WIF1 Wnt inhibitory factor 1, Homo sapiens

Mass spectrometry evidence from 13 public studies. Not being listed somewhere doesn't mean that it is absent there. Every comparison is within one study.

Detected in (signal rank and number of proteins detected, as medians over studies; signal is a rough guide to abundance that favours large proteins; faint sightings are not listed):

  vitreous humor  rank 78 of 600 (4 studies, 70 to 140)
  aqueous humor  rank 110 of 700 (7 studies, 55 to 120)
  anterior lens capsule  rank 3300 of 5500 (1 study)

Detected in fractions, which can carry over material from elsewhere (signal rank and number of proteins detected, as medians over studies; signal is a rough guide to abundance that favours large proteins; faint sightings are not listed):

  vitreous humor, depleted of abundant proteins  rank 53 of 210 (1 study)

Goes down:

  proliferative diabetic retinopathy vs idiopathic epiretinal membrane, in vitreous humor of patients undergoing vitrectomy, depleted of abundant proteins: 2.3-fold (n=4)
  proliferative diabetic retinopathy vs age-related macular degeneration, in vitreous humor of patients undergoing vitrectomy, depleted of abundant proteins: 2.6-fold (n=3)